Plasmodium falciparum PF3D7_1206600 (DNA-directed RNA polymerase subunit beta) [Q8I5X9]

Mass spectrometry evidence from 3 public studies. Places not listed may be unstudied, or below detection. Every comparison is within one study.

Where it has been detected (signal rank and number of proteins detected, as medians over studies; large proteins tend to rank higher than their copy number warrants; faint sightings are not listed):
asexual blood stage (Plasmodium falciparum with Homo sapiens); #970 of 5900 (1 study)
cultured cells; #1600 of 3800 (2 studies, 1200 to 1900)
gametocytes; #2000 of 4300 (1 study)